## Tomosyn, isoform C (Tomosyn), Drosophila melanogaster

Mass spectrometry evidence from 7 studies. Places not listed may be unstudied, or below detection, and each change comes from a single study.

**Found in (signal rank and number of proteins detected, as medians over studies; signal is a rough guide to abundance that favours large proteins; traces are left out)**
- head; no. 1400 of 5300 (3 studies, 860 to 1700)
- prepupa; no. 3400 of 6900 (1 study)
- larva; no. 3000 of 5000 (1 study)

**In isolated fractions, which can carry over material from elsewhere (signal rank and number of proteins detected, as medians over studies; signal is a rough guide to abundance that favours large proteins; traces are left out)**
- brain, mitochondria; no. 560 of 2000 (1 study)

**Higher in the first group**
- dissected guts of adult male Drosophila melanogaster; P. entomophila infection (6 h) vs uninfected: 1.7-fold (n=5)
- dissected guts of adult male Drosophila melanogaster; P. entomophila infection (16 h) vs uninfected: 1.9-fold (n=5)
- dissected guts of adult female Drosophila melanogaster; P. entomophila infection (16 h) vs uninfected: 1.7-fold (n=5)

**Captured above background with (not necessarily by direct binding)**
- streptavidin pull-downs from testes lysates of Drosophila expressing GFP nanobody-TurboID; Cmb:GFP with GFP nanobody-TurboID vs flies without Cmb:GFP: quantified only in Cmb:GFP (n=3)